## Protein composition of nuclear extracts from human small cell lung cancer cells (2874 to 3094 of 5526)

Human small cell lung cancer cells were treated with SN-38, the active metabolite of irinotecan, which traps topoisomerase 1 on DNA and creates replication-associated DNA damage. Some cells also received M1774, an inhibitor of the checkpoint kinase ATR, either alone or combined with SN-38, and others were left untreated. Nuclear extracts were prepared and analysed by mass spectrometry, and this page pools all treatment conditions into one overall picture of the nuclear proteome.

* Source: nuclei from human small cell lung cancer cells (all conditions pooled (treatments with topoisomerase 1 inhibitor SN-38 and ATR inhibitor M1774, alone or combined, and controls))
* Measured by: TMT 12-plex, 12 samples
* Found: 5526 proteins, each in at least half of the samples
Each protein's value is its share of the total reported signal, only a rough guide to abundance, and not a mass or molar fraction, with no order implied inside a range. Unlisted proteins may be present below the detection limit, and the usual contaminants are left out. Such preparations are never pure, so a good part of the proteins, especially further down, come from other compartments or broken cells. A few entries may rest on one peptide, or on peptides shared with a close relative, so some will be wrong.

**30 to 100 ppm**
symbol	protein_name
AAR2	Protein AAR2 homolog
ABCB7	Iron-sulfur clusters transporter ABCB7, mitochondrial
ACOT1	Acyl-coenzyme A thioesterase 1
ADI1	Acireductone dioxygenase
AGK	Acylglycerol kinase, mitochondrial
AP3M1	AP-3 complex subunit mu-1
APPL2	DCC-interacting protein 13-beta
APRT	Adenine phosphoribosyltransferase
ARAP1	Arf-GAP with Rho-GAP domain, ANK repeat and PH domain-containing protein 1
ARHGEF16	Rho guanine nucleotide exchange factor 16
ARIH1	E3 ubiquitin-protein ligase ARIH1
ARMC6	Armadillo repeat-containing protein 6
ASS1	Argininosuccinate synthase
ATP13A3	Polyamine-transporting ATPase 13A3
BBX	HMG box transcription factor BBX
BCAT2	Branched-chain-amino-acid aminotransferase, mitochondrial
BCKDK	Branched-chain alpha-ketoacid dehydrogenase kinase
BCLAF3	BCLAF1 and THRAP3 family member 3
BRAP	BRCA1-associated protein
C2orf49	Ashwin
CCDC22	Coiled-coil domain-containing protein 22
CD81	CD81 antigen
CD9	CD9 antigen
CDK7	Cyclin-dependent kinase 7
CDKN2A	Cyclin-dependent kinase inhibitor 2A
CEBPB	CCAAT/enhancer-binding protein beta
CENPK	Centromere protein K
CEP290	Centrosomal protein of 290 kDa
CHID1	Chitinase domain-containing protein 1
CHMP3	Charged multivesicular body protein 3
CIZ1	Cip1-interacting zinc finger protein
CMPK1	UMP-CMP kinase
COMMD4	COMM domain-containing protein 4
COMMD9	COMM domain-containing protein 9
COPS4	COP9 signalosome complex subunit 4
COQ9	Ubiquinone biosynthesis protein COQ9, mitochondrial
CRYZL1	Quinone oxidoreductase-like protein 1
CTDSPL2	CTD small phosphatase-like protein 2
DBR1	Lariat debranching enzyme
DCAKD	Dephospho-CoA kinase domain-containing protein
DHX34	Probable ATP-dependent RNA helicase DHX34
DIPK1C	Divergent protein kinase domain 1C
DLG3	Disks large homolog 3
DLX5	Homeobox protein DLX-5
DMXL2	DmX-like protein 2
DRAP1	Dr1-associated corepressor
EFL1	Elongation factor-like GTPase 1
EHBP1	EH domain-binding protein 1
EIF2B5	Translation initiation factor eIF2B subunit epsilon
ELOF1	Transcription elongation factor 1 homolog
EMC1	ER membrane protein complex subunit 1
ENPP4	Bis(5'-adenosyl)-triphosphatase ENPP4
EPB41L5	Band 4.1-like protein 5
EXOSC3	Exosome complex component RRP40
F11R	Junctional adhesion molecule A
FAM210A	Protein FAM210A
FAM76B	Protein FAM76B
FAM91A1	Protein FAM91A1
FLYWCH2	FLYWCH family member 2
FNDC3A	Fibronectin type-III domain-containing protein 3A
FREM2	FRAS1-related extracellular matrix protein 2
FRG1	Protein FRG1
GATD1	Glutamine amidotransferase-like class 1 domain-containing protein 1
GMEB2	Glucocorticoid modulatory element-binding protein 2
GOLT1B	Vesicle transport protein GOT1B
GPATCH4	G patch domain-containing protein 4
GPD1L	Glycerol-3-phosphate dehydrogenase 1-like protein
GPRC5B	G-protein coupled receptor family C group 5 member B
GTF2F2	General transcription factor IIF subunit 2
GTPBP3	5-taurinomethyluridine-[tRNA] synthase subunit GTPB3, mitochondrial
HDAC6	Protein deacetylase HDAC6
IER3IP1	Immediate early response 3-interacting protein 1
INTS2	Integrator complex subunit 2
IQGAP3	Ras GTPase-activating-like protein IQGAP3
IRF2BP2	Interferon regulatory factor 2-binding protein 2
ITGA2	Integrin alpha-2
JMY	Junction-mediating and -regulatory protein
KAT6A	Histone acetyltransferase KAT6A
KDM2B	Lysine-specific demethylase 2B
KDM6A	Lysine-specific demethylase 6A
KIAA1143	Uncharacterized protein KIAA1143
KIAA2013	Uncharacterized protein KIAA2013
KIF20A	Kinesin-like protein KIF20A
KLC4	Kinesin light chain 4
KLHL7	Kelch-like protein 7
KMT2C	Histone-lysine N-methyltransferase 2C
KPNA6	Importin subunit alpha-7
LIN37	Protein lin-37 homolog
LLGL2	LLGL scribble cell polarity complex component 2
LMAN2L	VIP36-like protein
LRRFIP2	Leucine-rich repeat flightless-interacting protein 2
LYPLA2	Acyl-protein thioesterase 2
MAGEA1	Melanoma-associated antigen 1
MCAT	Malonyl-CoA-acyl carrier protein transacylase, mitochondrial
MCCC1	Methylcrotonoyl-CoA carboxylase subunit alpha, mitochondrial
MED12	Mediator of RNA polymerase II transcription subunit 12
MICU2	Calcium uptake protein 2, mitochondrial
MINDY3	Ubiquitin carboxyl-terminal hydrolase MINDY-3
MISP3	Uncharacterized protein MISP3
MMS19	MMS19 nucleotide excision repair protein homolog
MOB2	MOB kinase activator 2
MRM1	rRNA methyltransferase 1, mitochondrial
MRPL13	Large ribosomal subunit protein uL13m
MRPL48	Large ribosomal subunit protein mL48
MRPL53	Large ribosomal subunit protein mL53
MRPS6	Small ribosomal subunit protein bS6m
MRPS7	Small ribosomal subunit protein uS7m
MTCH2	Mitochondrial carrier homolog 2
MTHFS	5-formyltetrahydrofolate cyclo-ligase
MTMR12	Myotubularin-related protein 12
NAA40	N-alpha-acetyltransferase 40
NAGK	N-acetyl-D-glucosamine kinase
NARF	Nuclear prelamin A recognition factor
NDUFAF3	NADH dehydrogenase [ubiquinone] 1 alpha subcomplex assembly factor 3
NFRKB	Nuclear factor related to kappa-B-binding protein
NIT2	Omega-amidase NIT2
NKIRAS2	NF-kappa-B inhibitor-interacting Ras-like protein 2
NLN	Neurolysin, mitochondrial
NME1	Nucleoside diphosphate kinase A
NOSIP	Nitric oxide synthase-interacting protein
NT5C2	Cytosolic purine 5'-nucleotidase
NTMT1	N-terminal Xaa-Pro-Lys N-methyltransferase 1
NUBP2	Cytosolic Fe-S cluster assembly factor NUBP2
ORC2	Origin recognition complex subunit 2
PANK2	Pantothenate kinase 2, mitochondrial
PARP2	Poly [ADP-ribose] polymerase 2
PAXX	Protein PAXX
PDCD4	Programmed cell death protein 4
PDCL3	Phosducin-like protein 3
PDIA5	Protein disulfide-isomerase A5
PFKFB2	6-phosphofructo-2-kinase/fructose-2,6-bisphosphatase 2
PIK3C3	Phosphatidylinositol 3-kinase catalytic subunit type 3
PIMREG	Protein PIMREG
PLEKHH3	Pleckstrin homology domain-containing family H member 3
PMVK	Phosphomevalonate kinase
POM121C	Nuclear envelope pore membrane protein POM 121C
PPM1B	Protein phosphatase 1B
PPP1R21	Protein phosphatase 1 regulatory subunit 21
PRDX4	Peroxiredoxin-4
PRKACA	cAMP-dependent protein kinase catalytic subunit alpha
PRPH	Peripherin
PRRC2B	Protein PRRC2B
PSMB3	Proteasome subunit beta type-3
PSMD8	26S proteasome non-ATPase regulatory subunit 8
PTK7	Inactive tyrosine-protein kinase 7
PUS7	Pseudouridylate synthase 7 homolog
QRSL1	Glutamyl-tRNA(Gln) amidotransferase subunit A, mitochondrial
RAB13	Ras-related protein Rab-13
RAB3GAP1	Rab3 GTPase-activating protein catalytic subunit
RABGEF1	Rab5 GDP/GTP exchange factor
RABL3	Rab-like protein 3
RASA2	Ras GTPase-activating protein 2
RBM33	RNA-binding protein 33
RBM45	RNA-binding protein 45
RCC1L	RCC1-like G exchanging factor-like protein
RIGI	Antiviral innate immune response receptor RIG-I
RIOX2	Ribosomal oxygenase 2
RP2	Protein XRP2
RPS6KB2	Ribosomal protein S6 kinase beta-2
RRM2	Ribonucleoside-diphosphate reductase subunit M2
SBNO1	Protein strawberry notch homolog 1
SCFD2	Sec1 family domain-containing protein 2
SEH1L	Nucleoporin SEH1
SELENOH	Selenoprotein H
SH3BP1	SH3 domain-binding protein 1
SIX2	Homeobox protein SIX2
SKIC3	Superkiller complex protein 3
SLC1A4	Neutral amino acid transporter A
SLC25A19	Mitochondrial thiamine pyrophosphate carrier
SLU7	Pre-mRNA-splicing factor SLU7
SLX9	Ribosome biogenesis protein SLX9 homolog
SMAD2	Mothers against decapentaplegic homolog 2
SNIP1	Smad nuclear-interacting protein 1
SPAG7	Sperm-associated antigen 7
SPATS2	Spermatogenesis-associated serine-rich protein 2
SPECC1	Cytospin-B
SPINT1	Kunitz-type protease inhibitor 1
SPTBN4	Spectrin beta chain, non-erythrocytic 4
SSX2	Protein SSX2
STX7	Syntaxin-7
SUMF2	Inactive C-alpha-formylglycine-generating enzyme 2
SV2B	Synaptic vesicle glycoprotein 2B
TACC1	Transforming acidic coiled-coil-containing protein 1
TAF9B	Transcription initiation factor TFIID subunit 9B
TAMM41	Phosphatidate cytidylyltransferase, mitochondrial
TBC1D15	TBC1 domain family member 15
TCAF1	TRPM8 channel-associated factor 1
TCEAL5	Transcription elongation factor A protein-like 5
TCF25	Ribosome quality control complex subunit TCF25
TDP1	Tyrosyl-DNA phosphodiesterase 1
TFB2M	Dimethyladenosine transferase 2, mitochondrial
TFCP2L1	Transcription factor CP2-like protein 1
THUMPD1	THUMP domain-containing protein 1
TIMM10	Mitochondrial import inner membrane translocase subunit Tim10
TM9SF3	Transmembrane 9 superfamily member 3
TMCO1	Calcium load-activated calcium channel
TMEM41B	Transmembrane protein 41B
TNFRSF10B	Tumor necrosis factor receptor superfamily member 10B
TOE1	Target of EGR1 protein 1
TOMM5	Mitochondrial import receptor subunit TOM5 homolog
TPD52L2	Tumor protein D54
TPP1	Tripeptidyl-peptidase 1
TRIM36	E3 ubiquitin-protein ligase TRIM36
TUBA3D	Tubulin alpha-3D chain
TUBB6	Tubulin beta-6 chain
TUBGCP2	Gamma-tubulin complex component 2
TUFT1	Tuftelin
UBL4A	Ubiquitin-like protein 4A
UBLCP1	Ubiquitin-like domain-containing CTD phosphatase 1
UGP2	UTP--glucose-1-phosphate uridylyltransferase
UQCC1	Ubiquinol-cytochrome c reductase complex assembly factor 1
USF2	Upstream stimulatory factor 2
WASHC2A	WASH complex subunit 2A
XPO6	Exportin-6
XRCC4	DNA repair protein XRCC4
YEATS4	YEATS domain-containing protein 4
ZBED5	Zinc finger BED domain-containing protein 5
ZBTB14	Zinc finger and BTB domain-containing protein 14
ZFP91	E3 ubiquitin-protein ligase ZFP91
ZNF518A	Zinc finger protein 518A
ZNF646	Zinc finger protein 646